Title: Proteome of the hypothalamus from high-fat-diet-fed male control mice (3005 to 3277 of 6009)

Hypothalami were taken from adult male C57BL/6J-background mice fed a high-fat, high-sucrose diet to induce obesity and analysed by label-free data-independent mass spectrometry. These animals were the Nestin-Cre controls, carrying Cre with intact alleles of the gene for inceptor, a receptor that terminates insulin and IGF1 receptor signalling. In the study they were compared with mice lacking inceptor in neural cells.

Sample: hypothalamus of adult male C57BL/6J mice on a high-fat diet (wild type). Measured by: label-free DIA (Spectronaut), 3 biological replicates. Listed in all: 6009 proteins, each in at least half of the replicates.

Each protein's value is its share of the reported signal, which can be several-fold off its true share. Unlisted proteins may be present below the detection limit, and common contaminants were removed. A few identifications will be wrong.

rank	gene	abundance (ppm)	detected in
3005	Snrpa	20	3/3
3006	Washc2	20	3/3
3007	Bcs1l	20	3/3
3008	Eif4a1	20	3/3
3009	Eppk1	20	3/3
3010	Rap1gap	20	3/3
3011	Prkca	20	3/3
3012	Trappc8	20	3/3
3013	Eif3d	20	3/3
3014	Ablim3	20	3/3
3015	Ubl3	20	3/3
3016	Tnpo3	20	3/3
3017	Col4a2	20	3/3
3018	Wdr5	20	3/3
3019	Rtn4ip1	20	3/3
3020	Scyl1	20	3/3
3021	Ccny	20	3/3
3022	Gmpr2	20	3/3
3023	Clcn6	20	3/3
3024	Abtb3	20	3/3
3025	Nrp1	20	3/3
3026	Camkk2	20	3/3
3027	Kctd8	20	3/3
3028	Morf4l1	20	3/3
3029	Stim1	20	3/3
3030	Lrrc4b	20	3/3
3031	Mpv17	20	3/3
3032	Wnk1	20	3/3
3033	Luzp2	20	3/3
3034	Sdk2	20	3/3
3035	Hccs	20	3/3
3036	Sephs1	20	3/3
3037	Odr4	20	3/3
3038	Rarres2	20	2/3
3039	Ppp2r2c	20	3/3
3040	Dek	20	3/3
3041	Ecel1	20	3/3
3042	Emc6	20	3/3
3043	Mapk8	20	3/3
3044	Gpc3	20	3/3
3045	Vcan	20	3/3
3046	Rps5	20	3/3
3047	Rgs7bp	20	3/3
3048	Rbp4	20	3/3
3049	Cdc26	20	3/3
3050	Tagln	20	3/3
3051	Dnal1	20	3/3
3052	Arl8b	20	3/3
3053	Cdipt	20	3/3
3054	Dock7	20	3/3
3055	Bcl7a	20	3/3
3056	Gmds	20	3/3
3057	Maea	20	3/3
3058	Ddi2	20	3/3
3059	Ap3s2	20	3/3
3060	Srp68	20	3/3
3061	Cbr4	20	3/3
3062	Rab22a	20	3/3
3063	Pde4d	20	3/3
3064	Wfs1	20	3/3
3065	Fam120b	20	3/3
3066	Ddx25	20	3/3
3067	Fam171a1	20	3/3
3068	Ksr1	19	3/3
3069	Tmem177	19	3/3
3070	Alg10b	19	3/3
3071	Tnfaip8l3	19	3/3
3072	Entpd3	19	3/3
3073	Fahd1	19	3/3
3074	Sptbn4	19	3/3
3075	Nlrx1	19	3/3
3076	Ppp1r12c	19	3/3
3077	Elp3	19	3/3
3078	Slc38a1	19	3/3
3079	Icam5	19	3/3
3080	Abcf1	19	3/3
3081	Lmtk3	19	3/3
3082	Hexa	19	3/3
3083	Mras	19	3/3
3084	2900026A02Rik	19	3/3
3085	Aifm3	19	3/3
3086	Pcdh9	19	3/3
3087	Samd14	19	3/3
3088	Sarm1	19	3/3
3089	Map2	19	3/3
3090	Usp4	19	3/3
3091	Rapgef4	19	3/3
3092	Fubp3	19	3/3
3093	Ap1s1	19	3/3
3094	Smad4	19	3/3
3095	Surf1	19	3/3
3096	Ntng1	19	3/3
3097	Tmeff1	19	3/3
3098	Arpp21	19	3/3
3099	Col5a2	19	2/3
3100	Rcc2	19	3/3
3101	Daam2	19	3/3
3102	Nanp	19	3/3
3103	Dmxl1	19	3/3
3104	Cstf2	19	3/3
3105	Phldb1	19	3/3
3106	Mlc1	19	3/3
3107	Csnk1a1	19	3/3
3108	Ccdc85c	19	3/3
3109	Spg21	19	3/3
3110	Asah2	19	3/3
3111	Tmem109	19	3/3
3112	Ppp6c	19	3/3
3113	Slc25a42	19	3/3
3114	Kiaa1549	19	3/3
3115	Smim26	19	3/3
3116	C1qb	19	3/3
3117	Exoc5	19	3/3
3118	Arpin	19	3/3
3119	Znf207	19	3/3
3120	Wdr91	19	3/3
3121	Eif3j1/Eif3j2	19	3/3
3122	Bcr	19	3/3
3123	Zzef1	19	3/3
3124	Sel1l	19	3/3
3125	Fyn	19	3/3
3126	Gfm1	19	3/3
3127	Sh2d5	19	3/3
3128	Plrg1	19	3/3
3129	Ube2j1	19	3/3
3130	Carm1	19	3/3
3131	Anxa11	19	3/3
3132	Stx7	19	3/3
3133	Dnajc8	19	3/3
3134	Cnnm2	19	3/3
3135	Lims1	19	3/3
3136	Osbpl2	19	3/3
3137	Cacna1e	19	3/3
3138	Tmem106b	19	3/3
3139	Rasa3	19	3/3
3140	Gsdme	19	3/3
3141	Csnk1g1	19	3/3
3142	Rab9a	19	3/3
3143	Dhodh	19	3/3
3144	Srgap1	19	3/3
3145	Mtx3	19	3/3
3146	Eif3e	19	3/3
3147	Adi1	19	3/3
3148	MGI:1925941	19	3/3
3149	Gm20521	19	3/3
3150	Bag4	19	3/3
3151	Ggct	19	3/3
3152	Cdc37l1	18	3/3
3153	Uchl5	18	3/3
3154	Arhgap6	18	3/3
3155	Lnpk	18	3/3
3156	Lgi2	18	3/3
3157	Ewsr1	18	3/3
3158	Serinc1	18	3/3
3159	Tmod3	18	3/3
3160	Uggt1	18	3/3
3161	Gprasp2	18	3/3
3162	Hdac5	18	3/3
3163	Rgs6	18	3/3
3164	Bbs2	18	3/3
3165	Kng1	18	3/3
3166	Prpf6	18	3/3
3167	Bod1l	18	3/3
3168	Srrt	18	3/3
3169	Mast1	18	3/3
3170	Gria1	18	3/3
3171	Ppp1r14a	18	3/3
3172	Gemin5	18	3/3
3173	Upf2	18	3/3
3174	Cntn4	18	3/3
3175	Dnajc13	18	3/3
3176	Ncstn	18	3/3
3177	Ppp6r3	18	3/3
3178	Slirp	18	3/3
3179	Prune1	18	3/3
3180	Ptpn23	18	3/3
3181	Eri3	18	3/3
3182	Dynlt3	18	3/3
3183	Emc7	18	3/3
3184	Coq6	18	3/3
3185	Xpo5	18	3/3
3186	Rad21	18	3/3
3187	Hectd1	18	3/3
3188	Lipa	18	3/3
3189	Ica1	18	3/3
3190	Necap2	18	3/3
3191	Itch	18	3/3
3192	Mgst3	18	3/3
3193	Mvk	18	3/3
3194	Mtfp1	18	3/3
3195	Ubash3b	18	3/3
3196	Cyp2j9	18	3/3
3197	Wasf3	18	3/3
3198	Fgfr1	18	3/3
3199	Eif1	18	3/3
3200	Amigo1	18	3/3
3201	Prdx4	18	3/3
3202	Shmt2	18	3/3
3203	Ugt1a9	18	2/3
3204	Fkbp5	18	3/3
3205	F2	18	3/3
3206	Tbrg4	18	3/3
3207	Swi5	18	3/3
3208	Acsl3	18	3/3
3209	Leo1	18	3/3
3210	Mrpl44	18	3/3
3211	Acp6	18	3/3
3212	Plch2	18	3/3
3213	Trim72	18	3/3
3214	Polr2b	18	3/3
3215	Vps41	18	3/3
3216	Chmp3	18	3/3
3217	P33monox	18	3/3
3218	Itpr2	18	3/3
3219	Dst	18	3/3
3220	Ppp1r10	18	3/3
3221	Slc17a6	18	3/3
3222	Zdhhc5	18	3/3
3223	Pdk3	18	3/3
3224	Xkr4	18	3/3
3225	Stx18	18	3/3
3226	Katnal1	18	3/3
3227	RO60	18	3/3
3228	Yif1b	18	3/3
3229	Septin10	18	3/3
3230	Smarcd3	18	3/3
3231	Slc12a9	18	3/3
3232	Mocs3	17	3/3
3233	Gid8	17	3/3
3234	Lpcat1	17	3/3
3235	Mark4	17	3/3
3236	Slc25a36	17	3/3
3237	Vti1a	17	3/3
3238	Selenot	17	3/3
3239	Cbl	17	3/3
3240	Eps8l2	17	3/3
3241	Gipc1	17	3/3
3242	Yme1l1	17	3/3
3243	Tjp1	17	3/3
3244	Dhrs7b	17	3/3
3245	Mrpl13	17	3/3
3246	Cluh	17	3/3
3247	Porcn	17	3/3
3248	Rbm25	17	3/3
3249	Fxyd7	17	3/3
3250	Mrps7	17	3/3
3251	Igfbp5	17	3/3
3252	Rps6kc1	17	3/3
3253	Lama4	17	3/3
3254	Ppp1r12b	17	3/3
3255	Sorbs2	17	3/3
3256	Pla2g7	17	3/3
3257	Plekha5	17	3/3
3258	Fbxl15	17	3/3
3259	Cbx1	17	3/3
3260	Agfg2	17	3/3
3261	C1qtnf4	17	3/3
3262	Shc1	17	3/3
3263	Dnaja1	17	3/3
3264	Hacd2	17	3/3
3265	Api5	17	3/3
3266	Plcl1	17	3/3
3267	Nolc1	17	3/3
3268	Slc25a51	17	3/3
3269	Mark1	17	3/3
3270	Jam3	17	3/3
3271	Ssrp1	17	3/3
3272	Ahnak	17	3/3
3273	Snx9	17	3/3
3274	Pcyt1a	17	3/3
3275	Mia3	17	3/3
3276	Dhdh	17	3/3
3277	Ptn	17	3/3